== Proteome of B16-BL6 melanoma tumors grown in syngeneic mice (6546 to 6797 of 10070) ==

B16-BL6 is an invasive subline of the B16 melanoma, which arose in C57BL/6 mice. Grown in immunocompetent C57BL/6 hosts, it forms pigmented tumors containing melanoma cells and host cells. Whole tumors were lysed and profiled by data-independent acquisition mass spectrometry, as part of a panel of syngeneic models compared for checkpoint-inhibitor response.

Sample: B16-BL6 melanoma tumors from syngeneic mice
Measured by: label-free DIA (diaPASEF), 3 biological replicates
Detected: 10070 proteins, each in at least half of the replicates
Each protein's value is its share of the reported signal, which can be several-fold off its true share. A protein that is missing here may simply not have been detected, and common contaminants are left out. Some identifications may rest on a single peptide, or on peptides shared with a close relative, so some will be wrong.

6546. Aven (Cell death regulator Aven)  6.8 ppm
6547. Adck2 (Uncharacterized aarF domain-containing protein kinase 2)  6.8 ppm
6548. Tsr2 (Pre-rRNA-processing protein TSR2 homolog)  6.8 ppm
6549. Agap3 (Arf-GAP with GTPase, ANK repeat and PH domain-containing protein 3)  6.8 ppm
6550. Limd2 (LIM domain-containing protein 2)  6.8 ppm
6551. Atp1b2 (Sodium/potassium-transporting ATPase subunit beta-2)  6.8 ppm
6552. Chchd1 (Small ribosomal subunit protein mS37)  6.7 ppm
6553. Cavin2 (Caveolae-associated protein 2)  6.7 ppm
6554. Ift140 (Intraflagellar transport protein 140 homolog)  6.7 ppm
6555. Map2k7 (Dual specificity mitogen-activated protein kinase kinase 7)  6.7 ppm
6556. Mvb12b (Multivesicular body subunit 12B)  6.7 ppm
6557. Rnf145 (RING finger protein 145)  6.7 ppm
6558. Tbc1d24 (TBC1 domain family member 24)  6.7 ppm
6559. Speg (Striated muscle-specific serine/threonine-protein kinase)  6.7 ppm
6560. Dennd2b (DENN domain-containing protein 2B)  6.7 ppm
6561. Trarg1 (Trafficking regulator of GLUT4 1)  6.7 ppm
6562. Cd84 (SLAM family member 5)  6.7 ppm
6563. Pafah1b3 (Platelet-activating factor acetylhydrolase IB subunit alpha1)  6.7 ppm
6564. Naa38 (N-alpha-acetyltransferase 38, NatC auxiliary subunit)  6.7 ppm
6565. Itga2 (Integrin alpha-2)  6.7 ppm
6566. Rbck1 (RanBP-type and C3HC4-type zinc finger-containing protein 1)  6.7 ppm
6567. Cyth2 (Cytohesin-2)  6.7 ppm
6568. Cdc45 (Cell division control protein 45 homolog)  6.7 ppm
6569. Rnf11 (RING finger protein 11)  6.7 ppm
6570. Arhgef40 (Rho guanine nucleotide exchange factor 40)  6.7 ppm
6571. Pygl (Glycogen phosphorylase, liver form)  6.7 ppm
6572. Fbxl8 (F-box/LRR-repeat protein 8)  6.7 ppm
6573. Lrrc14 (Leucine-rich repeat-containing protein 14)  6.7 ppm
6574. Mettl5 (rRNA N(6)-adenosine-methyltransferase METTL5)  6.7 ppm
6575. Nt5e (5'-nucleotidase)  6.7 ppm
6576. Dsp (Desmoplakin)  6.7 ppm
6577. Ift27 (Intraflagellar transport protein 27 homolog)  6.7 ppm
6578. Trim21 (E3 ubiquitin-protein ligase TRIM21)  6.7 ppm
6579. Igf2bp1 (Insulin-like growth factor 2 mRNA-binding protein 1)  6.7 ppm
6580. Polr3h (DNA-directed RNA polymerase III subunit RPC8)  6.7 ppm
6581. Cdk5rap1 (Mitochondrial tRNA methylthiotransferase CDK5RAP1)  6.7 ppm
6582. Fiz1 (Flt3-interacting zinc finger protein 1)  6.6 ppm
6583. Tmem17 (Transmembrane protein 17)  6.6 ppm
6584. Ifngr1 (Interferon gamma receptor 1)  6.6 ppm
6585. Micall2 (MICAL-like protein 2)  6.6 ppm
6586. Zfx (Zinc finger X-chromosomal protein)  6.6 ppm
6587. Fam118a (Protein FAM118A)  6.6 ppm
6588. Cd34 (Hematopoietic progenitor cell antigen CD34)  6.6 ppm
6589. Nsrp1 (Nuclear speckle splicing regulatory protein 1)  6.6 ppm
6590. Kif21b (Kinesin-like protein KIF21B)  6.6 ppm
6591. Cyb5r4 (Cytochrome b5 reductase 4)  6.6 ppm
6592. Ino80 (Chromatin-remodeling ATPase INO80)  6.6 ppm
6593. Ankh (Mineralization regulator ANKH)  6.6 ppm
6594. Gbp3 (Guanylate-binding protein 3)  6.6 ppm
6595. Pbx3 (Pre-B-cell leukemia transcription factor 3)  6.6 ppm
6596. Magi1 (Membrane-associated guanylate kinase, WW and PDZ domain-containing protein 1)  6.6 ppm
6597. Cd72 (B-cell differentiation antigen CD72)  6.6 ppm
6598. Lrrc1 (Leucine-rich repeat-containing protein 1)  6.6 ppm
6599. Angpt2 (Angiopoietin-2)  6.6 ppm
6600. Aox1 (Aldehyde oxidase 1)  6.6 ppm
6601. Sox13 (Transcription factor SOX-13)  6.6 ppm
6602. Mocs1 (Molybdenum cofactor biosynthesis protein 1)  6.6 ppm
6603. Pde1c (Dual specificity calcium/calmodulin-dependent 3',5'-cyclic nucleotide phosphodiesterase 1C)  6.6 ppm
6604. Timp1 (Metalloproteinase inhibitor 1)  6.6 ppm
6605. Mtmr9 (Myotubularin-related protein 9)  6.6 ppm
6606. Echdc3 (Enoyl-CoA hydratase domain-containing protein 3, mitochondrial)  6.6 ppm
6607. Knop1 (Lysine-rich nucleolar protein 1)  6.6 ppm
6608. Dsn1 (Kinetochore-associated protein DSN1 homolog)  6.6 ppm
6609. Aktip (AKT-interacting protein)  6.6 ppm
6610. Ints6l (Integrator complex subunit 6-like)  6.6 ppm
6611. Ripk3 (Receptor-interacting serine/threonine-protein kinase 3)  6.6 ppm
6612. Twnk (Twinkle mtDNA helicase)  6.6 ppm
6613. Npr2 (Atrial natriuretic peptide receptor 2)  6.6 ppm
6614. Znf280d (Zinc finger protein 280D)  6.6 ppm
6615. Topbp1 (DNA topoisomerase 2-binding protein 1)  6.6 ppm
6616. Msh3 (DNA mismatch repair protein Msh3)  6.6 ppm
6617. Chd1 (Chromodomain-helicase-DNA-binding protein 1)  6.5 ppm
6618. Gk5 (Glycerol kinase 5)  6.5 ppm
6619. Uaca (Uveal autoantigen with coiled-coil domains and ankyrin repeats)  6.5 ppm
6620. Itpk1 (Inositol-tetrakisphosphate 1-kinase)  6.5 ppm
6621. Mtnd4l (NADH-ubiquinone oxidoreductase chain 4L)  6.5 ppm
6622. Dhrsx (Polyprenol dehydrogenase)  6.5 ppm
6623. Clk2 (Dual specificity protein kinase CLK2)  6.5 ppm
6624. Stard4 (StAR-related lipid transfer protein 4)  6.5 ppm
6625. Anapc2 (Anaphase-promoting complex subunit 2)  6.5 ppm
6626. Bin3 (Bridging integrator 3)  6.5 ppm
6627. Nsd3 (Histone-lysine N-methyltransferase NSD3)  6.5 ppm
6628. Gpatch1 (G patch domain-containing protein 1)  6.5 ppm
6629. Tdrd6 (Tudor domain-containing protein 6)  6.5 ppm
6630. Nfrkb (Nuclear factor related to kappa-B-binding protein)  6.5 ppm
6631. Tcf7l2 (Transcription factor 7-like 2)  6.5 ppm
6632. Mr1 (Major histocompatibility complex class I-related protein 1)  6.5 ppm
6633. Krt7 (Keratin, type II cytoskeletal 7)  6.5 ppm
6634. Klhl11 (Kelch-like protein 11)  6.5 ppm
6635. Aurka (Aurora kinase A)  6.5 ppm
6636. Slc25a28 (Mitoferrin-2)  6.5 ppm
6637. Micall1 (MICAL-like protein 1)  6.5 ppm
6638. Rdh12 (Retinol dehydrogenase 12)  6.5 ppm
6639. Macroh2a2 (Core histone macro-H2A.2)  6.5 ppm
6640. Polr3d (DNA-directed RNA polymerase III subunit RPC4)  6.5 ppm
6641. Hycc1 (Hyccin)  6.5 ppm
6642. Hif1a (Hypoxia-inducible factor 1-alpha)  6.5 ppm
6643. Cyp2e1 (Cytochrome P450 2E1)  6.5 ppm
6644. Prdm10 (PR domain zinc finger protein 10)  6.5 ppm
6645. Lhfpl6 (LHFPL tetraspan subfamily member 6 protein)  6.5 ppm
6646. Cdip1 (Cell death-inducing p53-target protein 1)  6.5 ppm
6647. Cdca7l (Cell division cycle-associated 7-like protein)  6.5 ppm
6648. Ly6e (Lymphocyte antigen 6E)  6.4 ppm
6649. Lyrm9 (LYR motif-containing protein 9)  6.4 ppm
6650. Kdm1b (Lysine-specific histone demethylase 1B)  6.4 ppm
6651. Acvrl1 (Activin receptor type-1-like)  6.4 ppm
6652. Llph (Protein LLP homolog)  6.4 ppm
6653. Fam118b (Protein FAM118B)  6.4 ppm
6654. Rnf139 (E3 ubiquitin-protein ligase RNF139)  6.4 ppm
6655. Nsmce2 (E3 SUMO-protein ligase NSE2)  6.4 ppm
6656. Ap5m1 (AP-5 complex subunit mu-1)  6.4 ppm
6657. Galnt10 (Polypeptide N-acetylgalactosaminyltransferase 10)  6.4 ppm
6658. Hif1an (Hypoxia-inducible factor 1-alpha inhibitor)  6.4 ppm
6659. Spg11 (Spatacsin)  6.4 ppm
6660. Vps8 (Vacuolar protein sorting-associated protein 8 homolog)  6.4 ppm
6661. Zhx2 (Zinc fingers and homeoboxes protein 2)  6.4 ppm
6662. Gemin8 (Gem-associated protein 8)  6.4 ppm
6663. Arhgap12 (Rho GTPase-activating protein 12)  6.4 ppm
6664. R3hcc1 (R3H and coiled-coil domain-containing protein 1)  6.4 ppm
6665. Rchy1 (RING finger and CHY zinc finger domain-containing protein 1)  6.4 ppm
6666. Psmd10 (26S proteasome non-ATPase regulatory subunit 10)  6.4 ppm
6667. Zfand6 (AN1-type zinc finger protein 6)  6.4 ppm
6668. Igfbp3 (Insulin-like growth factor-binding protein 3)  6.4 ppm
6669. Dnttip1 (Deoxynucleotidyltransferase terminal-interacting protein 1)  6.4 ppm
6670. Avil (Advillin)  6.4 ppm
6671. C2cd2 (C2 domain-containing protein 2)  6.4 ppm
6672. Zwint (Outer kinetochore KNL1 complex subunit ZWINT)  6.4 ppm
6673. Jmjd1c (Probable JmjC domain-containing histone demethylation protein 2C)  6.4 ppm
6674. Brd9 (Bromodomain-containing protein 9)  6.4 ppm
6675. Cenpb (Major centromere autoantigen B)  6.4 ppm
6676. Camsap1 (Calmodulin-regulated spectrin-associated protein 1)  6.3 ppm
6677. Rnf157 (E3 ubiquitin ligase Rnf157)  6.3 ppm
6678. Krit1 (Krev interaction trapped protein 1)  6.3 ppm
6679. Mcrip2 (MAPK regulated corepressor interacting protein 2)  6.3 ppm
6680. Kif1b (Kinesin-like protein KIF1B)  6.3 ppm
6681. Katnb1 (Katanin p80 WD40 repeat-containing subunit B1)  6.3 ppm
6682. Bmpr1a (Bone morphogenetic protein receptor type-1A)  6.3 ppm
6683. Gpsm2 (G-protein-signaling modulator 2)  6.3 ppm
6684. Nrbf2 (Nuclear receptor-binding factor 2)  6.3 ppm
6685. Kat2a (Histone acetyltransferase KAT2A)  6.3 ppm
6686. Deptor (DEP domain-containing mTOR-interacting protein)  6.3 ppm
6687. Socs7 (Suppressor of cytokine signaling 7)  6.3 ppm
6688. Tmem256 (Transmembrane protein 256)  6.3 ppm
6689. Mis12 (Protein MIS12 homolog)  6.3 ppm
6690. Tmem185b (Transmembrane protein 185B)  6.3 ppm
6691. Spast (Spastin)  6.3 ppm
6692. Camp (Cathelicidin antimicrobial peptide)  6.3 ppm
6693. Klhl25 (Kelch-like protein 25)  6.3 ppm
6694. Pacrgl (PACRG-like protein)  6.3 ppm
6695. Wdfy3 (WD repeat and FYVE domain-containing protein 3)  6.3 ppm
6696. Cenph (Centromere protein H)  6.3 ppm
6697. Pcif1 (mRNA (2'-O-methyladenosine-N(6)-)-methyltransferase)  6.3 ppm
6698. Crtc1 (CREB-regulated transcription coactivator 1)  6.3 ppm
6699. Sh3bp4 (SH3 domain-binding protein 4)  6.3 ppm
6700. Mmp12 (Macrophage metalloelastase)  6.3 ppm
6701. Ppp1r2 (Protein phosphatase inhibitor 2)  6.2 ppm
6702. Kat5 (Histone acetyltransferase KAT5)  6.2 ppm
6703. Znf668 (Zinc finger protein 668)  6.2 ppm
6704. Arhgap27 (Rho GTPase-activating protein 27)  6.2 ppm
6705. Atxn1 (Ataxin-1)  6.2 ppm
6706. Gan (Gigaxonin)  6.2 ppm
6707. Ercc1 (DNA excision repair protein ERCC-1)  6.2 ppm
6708. Pik3r2 (Phosphatidylinositol 3-kinase regulatory subunit beta)  6.2 ppm
6709. Cfap298 (Cilia- and flagella-associated protein 298)  6.2 ppm
6710. Ap4s1 (AP-4 complex subunit sigma-1)  6.2 ppm
6711. Usp38 (Ubiquitin carboxyl-terminal hydrolase 38)  6.2 ppm
6712. Tmem107 (Transmembrane protein 107)  6.2 ppm
6713. Cenpv (Centromere protein V)  6.2 ppm
6714. Orc2 (Origin recognition complex subunit 2)  6.2 ppm
6715. Mvk (Mevalonate kinase)  6.2 ppm
6716. Apcs (Serum amyloid P-component)  6.2 ppm
6717. Arhgap39 (Rho GTPase-activating protein 39)  6.2 ppm
6718. Ppp2r5b (Serine/threonine-protein phosphatase 2A 56 kDa regulatory subunit beta isoform)  6.2 ppm
6719. Stk26 (Serine/threonine-protein kinase 26)  6.2 ppm
6720. St3gal1 (CMP-N-acetylneuraminate-beta-galactosamide-alpha-2,3-sialyltransferase 1)  6.2 ppm
6721. Atf2 (Cyclic AMP-dependent transcription factor ATF-2)  6.2 ppm
6722. Cetn1 (Centrin-1)  6.2 ppm
6723. Plekhg5 (Pleckstrin homology domain-containing family G member 5)  6.2 ppm
6724. Mlph (Melanophilin)  6.2 ppm
6725. Sdc1 (Syndecan-1)  6.2 ppm
6726. Tango6 (Transport and Golgi organization protein 6 homolog)  6.2 ppm
6727. Ccne1 (G1/S-specific cyclin-E1)  6.2 ppm
6728. Alox12 (Polyunsaturated fatty acid lipoxygenase ALOX12)  6.2 ppm
6729. F13b (Coagulation factor XIII B chain)  6.2 ppm
6730. Znf131 (Zinc finger protein 131)  6.2 ppm
6731. Zfyve26 (Zinc finger FYVE domain-containing protein 26)  6.2 ppm
6732. Pbx2 (Pre-B-cell leukemia transcription factor 2)  6.1 ppm
6733. Tbxas1 (Thromboxane-A synthase)  6.1 ppm
6734. Lztr1 (Leucine-zipper-like transcriptional regulator 1)  6.1 ppm
6735. C1qtnf6 (Complement C1q tumor necrosis factor-related protein 6)  6.1 ppm
6736. Bnip3l (BCL2/adenovirus E1B 19 kDa protein-interacting protein 3-like)  6.1 ppm
6737. Cpn1 (Carboxypeptidase N catalytic chain)  6.1 ppm
6738. Dusp11 (RNA/RNP complex-1-interacting phosphatase)  6.1 ppm
6739. Insc (Protein inscuteable homolog)  6.1 ppm
6740. Tspan15 (Tetraspanin-15)  6.1 ppm
6741. Chic2 (Cysteine-rich hydrophobic domain-containing protein 2)  6.1 ppm
6742. Zfp36l1 (mRNA decay activator protein ZFP36L1)  6.1 ppm
6743. Papln (Papilin)  6.1 ppm
6744. Smap (Small acidic protein)  6.1 ppm
6745. Tmem208 (Transmembrane protein 208)  6.1 ppm
6746. Col16a1 (Collagen alpha-1(XVI) chain)  6.1 ppm
6747. Steap1 (STEAP1 protein)  6.1 ppm
6748. Phf8 (Histone lysine demethylase PHF8)  6.1 ppm
6749. Ggps1 (Geranylgeranyl pyrophosphate synthase)  6.1 ppm
6750. Arl6ip4 (ADP-ribosylation factor-like protein 6-interacting protein 4)  6.1 ppm
6751. Wdr13 (WD repeat-containing protein 13)  6.1 ppm
6752. Trim41 (E3 ubiquitin-protein ligase TRIM41)  6.1 ppm
6753. Ptprs (Receptor-type tyrosine-protein phosphatase S)  6.1 ppm
6754. Depdc5 (GATOR1 complex protein DEPDC5)  6.1 ppm
6755. Zmym3 (Zinc finger MYM-type protein 3)  6.1 ppm
6756. Atp8b2 (Phospholipid-transporting ATPase ID)  6.1 ppm
6757. Fbxo45 (F-box/SPRY domain-containing protein 1)  6.1 ppm
6758. Eif5a2 (Eukaryotic translation initiation factor 5A-2)  6.1 ppm
6759. Zfp292 (Zinc finger protein 292)  6.1 ppm
6760. Ldlrap1 (Low density lipoprotein receptor adapter protein 1)  6 ppm
6761. Gatad1 (GATA zinc finger domain-containing protein 1)  6 ppm
6762. Ubtd2 (Ubiquitin domain-containing protein 2)  6 ppm
6763. Zfp91 (E3 ubiquitin-protein ligase ZFP91)  6 ppm
6764. Pdk2 ([Pyruvate dehydrogenase (acetyl-transferring)] kinase isozyme 2, mitochondrial)  6 ppm
6765. Chsy1 (Chondroitin sulfate synthase 1)  6 ppm
6766. Traf6 (TNF receptor-associated factor 6)  6 ppm
6767. Rhbdd2 (Rhomboid domain-containing protein 2)  6 ppm
6768. Mef2a (Myocyte-specific enhancer factor 2A)  6 ppm
6769. Foxo4 (Forkhead box protein O4)  6 ppm
6770. Gon7 (EKC/KEOPS complex subunit GON7)  6 ppm
6771. Cwf19l2 (CWF19-like protein 2)  6 ppm
6772. Nfat5 (Nuclear factor of activated T-cells 5)  6 ppm
6773. Slfn1 (Schlafen family member 1)  6 ppm, found in 2 of 3
6774. Ell (RNA polymerase II elongation factor ELL)  6 ppm
6775. F11r (Junctional adhesion molecule A)  6 ppm
6776. Cdk13 (Cyclin-dependent kinase 13)  6 ppm
6777. Zc3hav1l (Zinc finger CCCH-type antiviral protein 1-like)  6 ppm
6778. Esco2 (N-acetyltransferase ESCO2)  6 ppm
6779. Cpeb4 (Cytoplasmic polyadenylation element-binding protein 4)  6 ppm
6780. Eloa (Elongin-A)  6 ppm
6781. Mapk8 (Mitogen-activated protein kinase 8)  6 ppm
6782. Sinhcaf (SIN3-HDAC complex-associated factor)  6 ppm
6783. Pik3ip1 (Phosphoinositide-3-kinase-interacting protein 1)  6 ppm
6784. Kbtbd4 (Kelch repeat and BTB domain-containing protein 4)  6 ppm
6785. Strada (STE20-related kinase adapter protein alpha)  6 ppm
6786. Galnt12 (Polypeptide N-acetylgalactosaminyltransferase 12)  6 ppm
6787. Mks1 (Tectonic-like complex member MKS1)  6 ppm
6788. R3hdm4 (R3H domain-containing protein 4)  6 ppm
6789. Ern1 (Serine/threonine-protein kinase/endoribonuclease IRE1)  5.9 ppm
6790. Spry2 (Protein sprouty homolog 2)  5.9 ppm
6791. Lgals7 (Galectin-7)  5.9 ppm
6792. Senp7 (Sentrin-specific protease 7)  5.9 ppm
6793. Usp53 (Ubiquitin carboxyl-terminal hydrolase 53)  5.9 ppm
6794. Pagr1a (PAXIP1-associated glutamate-rich protein 1A)  5.9 ppm
6795. Ing4 (Inhibitor of growth protein 4)  5.9 ppm
6796. Hmces (Abasic site processing protein HMCES)  5.9 ppm
6797. Dennd5b (DENN domain-containing protein 5B)  5.9 ppm